## Rhodotorula toruloides RHTO_03471 (RNA processing-related mitochondrial RNA degradation)

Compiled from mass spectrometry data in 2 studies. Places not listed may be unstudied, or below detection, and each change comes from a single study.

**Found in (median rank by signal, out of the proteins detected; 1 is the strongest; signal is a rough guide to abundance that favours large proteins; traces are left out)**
- cultured cells; rank 1400 of 2800 (1 study)

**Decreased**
- xylose vs glucose as sole carbon source — Rhodotorula toruloides CBS 14 cells grown in batch bioreactor cultures under nitrogen limitation — 1.9× (n=3)
- 168 h late stationary phase vs 48 h exponential phase — Rhodotorula toruloides cells grown on xylose in batch bioreactors — 1.5× (n=3)